**Trifunctional purine biosynthetic protein adenosine-3 (Gart), Rattus norvegicus**

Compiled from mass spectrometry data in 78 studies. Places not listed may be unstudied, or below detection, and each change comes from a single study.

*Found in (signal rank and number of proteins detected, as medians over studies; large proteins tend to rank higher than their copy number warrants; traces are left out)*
• heart primordium; rank 270 of 7200 (1 study)
• neurointermediate lobe of pituitary; rank 380 of 7400 (2 studies, 340 to 420)
• primitive heart tube; rank 390 of 7100 (1 study)
• RCS cells; rank 350 of 3400 (1 study)
• astrocytes; rank 480 of 3700 (1 study)
• PC12 cells; rank 520 of 3700 (2 studies, 460 to 580)
• INS-1 cells; rank 610 of 5000 (1 study)
• Sertoli cells; rank 670 of 4400 (1 study)
• tibialis anterior muscle; rank 260 of 640 (1 study)
• NR8383 cells; rank 860 of 6000 (1 study)
• left ventricle; rank 870 of 5400 (1 study)
• oligodendrocyte precursor cells; rank 700 of 3400 (1 study)
• right ventricle; rank 900 of 5300 (1 study)
• cerebrospinal fluid; rank 390 of 990 (1 study)
• R28 cells; rank 830 of 4200 (1 study)
• spermatocytes; rank 850 of 4300 (1 study)
• cultured neuronal cells; rank 1000 of 6300 (1 study)
• right atrium; rank 990 of 5700 (1 study)
• spermatids; rank 870 of 4200 (1 study)
• thymus; rank 840 of 3800 (1 study)
• left atrium; rank 1000 of 5600 (1 study)
• INS-1E cells; rank 1200 of 6300 (2 studies, 780 to 1600)
• cardiac fibroblasts; rank 810 of 2800 (1 study)
• heart; rank 1100 of 4300 (8 studies, middle half 830 to 1200)
• lung; rank 1500 of 7600 (2 studies, 1400 to 1600)
• trigeminal ganglion; rank 1200 of 4800 (1 study)
• cardiomyocyte-neuron co-culture; rank 890 of 2500 (1 study)
• ovary; rank 880 of 2400 (1 study)
• frontal cortex; rank 1400 of 5800 (2 studies, 990 to 1800)
• cardiomyocytes; rank 1200 of 4000 (3 studies, 660 to 1200)
• cortical neurons; rank 1300 of 3300 (2 studies, 1200 to 1300)
• medial amygdala; rank 1500 of 4500 (1 study)
• cochlea; rank 1000 of 2000 (1 study)
• heart left ventricle; rank 1300 of 3300 (4 studies, 440 to 1800)
• medial prefrontal cortex; rank 1500 of 4500 (1 study)
• skeletal muscle; rank 1400 of 3400 (1 study)
• hippocampus; rank 1600 of 4600 (8 studies, middle half 1400 to 2100)
• cerebellar white matter; rank 1700 of 4900 (1 study)
• testis; rank 1700 of 4400 (2 studies, 1600 to 1700)
• bone marrow mesenchymal stromal cells; rank 2200 of 7300 (1 study)
• spinal cord; rank 2100 of 6700 (2 studies, 1900 to 2400)
• kidney; rank 2100 of 6200 (4 studies, 1700 to 2500)
• visual cortex; rank 1200 of 1900 (1 study)
• cerebellum molecular layer; rank 1900 of 5100 (1 study)
• nucleus accumbens; rank 2100 of 5900 (2 studies, 1700 to 2400)
• prostate; rank 1700 of 3900 (1 study)
• brain; rank 1600 of 3300 (5 studies, 1300 to 2700)
• neocortex; rank 1600 of 3300 (1 study)
• primary hepatocytes; rank 1400 of 2200 (1 study)
• liver; rank 1800 of 3700 (7 studies, 490 to 2200)
• submandibular gland; rank 2300 of 4700 (1 study)
• kidney tubules; rank 2900 of 5900 (1 study)
• glomerulus; rank 3000 of 6200 (1 study)
• cerebral cortex; rank 2600 of 3900 (1 study)

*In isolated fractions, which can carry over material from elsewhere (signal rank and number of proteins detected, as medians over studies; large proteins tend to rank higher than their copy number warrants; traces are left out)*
• INS-1E cells, cytoplasm; rank 750 of 6800 (1 study)
• L6 myoblasts, membranes; rank 1100 of 6200 (1 study)
• frontal cortex, synaptosomes; rank 1200 of 6700 (1 study)
• brain, synaptic vesicles; rank 840 of 3200 (1 study)

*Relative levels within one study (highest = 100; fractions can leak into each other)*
• fractions of INS-1E cells: cytoplasm 100, whole 30, membranes 1, nucleus 1

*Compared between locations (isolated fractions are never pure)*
• defect callus with scaffold vs contralateral bone, diabetic rats, 21 days — femoral bone tissue of rats — 1.6-fold lower (n=4)
• cytoplasm vs total lysate — Rattus norvegicus INS-1E cells — 2.5-fold higher (n=3)
• membrane fraction vs total lysate — Rattus norvegicus INS-1E cells — 34-fold lower (n=3)
• nucleus vs total lysate — Rattus norvegicus INS-1E cells — 28-fold lower (n=3)
• leg muscle vs kidney — Rattus norvegicus — 1.8-fold higher (n=4)